CKS1 (Cyclin-dependent kinases regulatory subunit) in Saccharomyces cerevisiae

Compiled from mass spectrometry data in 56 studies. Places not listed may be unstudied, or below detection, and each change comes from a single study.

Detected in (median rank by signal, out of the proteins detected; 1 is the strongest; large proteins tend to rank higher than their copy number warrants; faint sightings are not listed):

* meiotic cells  no. 900 of 2600 (1 study)
* colonies  no. 880 of 2500 (1 study)
* cultured cells  no. 1500 of 3600 (51 studies, middle half 1000 to 1900)

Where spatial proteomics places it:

* nucleus  yeast cells

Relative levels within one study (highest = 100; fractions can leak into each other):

* fractions of cultured cells: 30 kDa filter retentate 100, 50 kDa filter retentate 57, 100 kDa filter retentate 31
* fractions of cultured cells: cytosol 100, 3,000 g pellet 52, 6,000 g pellet 49, 1,000 g pellet 45, down to 78,000 g pellet 20

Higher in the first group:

* wild-type Saccharomyces cerevisiae cells grown in SCD medium | tunicamycin (4 h) vs untreated | 1.8-fold (n=4)
* Saccharomyces cerevisiae chemostat cultures at dilution rate 0.2 per hour | nitrogen limitation (C/N 30) vs carbon limitation | 1.8-fold (n=2)
* Saccharomyces cerevisiae chemostat cultures at dilution rate 0.2 per hour | nitrogen limitation (C/N 50) vs carbon limitation | 3.2-fold (n=2)
* Saccharomyces cerevisiae chemostat cultures at dilution rate 0.2 per hour | nitrogen limitation (C/N 115) vs carbon limitation | 3.9-fold (n=2)
* chromatin fraction of alpha-factor G1-arrested Saccharomyces cerevisiae cells | Zeocin vs untreated, in wild-type cells | 1.4-fold (n=3)
* whole-cell homogenate of Saccharomyces cerevisiae (strain SSY122) cells grown in SCD medium | 2 ug/ml tunicamycin (3 h) vs untreated | 1.7-fold (n=3)
* haploid Saccharomyces cerevisiae cells grown in SCD medium | prior heat shock vs no heat shock, 1 h glucose starvation | 1.7-fold (n=4)
* mitochondria isolated from Saccharomyces cerevisiae YPH499 cells | 37 °C vs 23 °C in wild type | quantified only in WT 37 °C (n=4)

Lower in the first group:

* Saccharomyces cerevisiae cells | ethanol vs glucose as carbon source, wild type | 1.7-fold (n=4)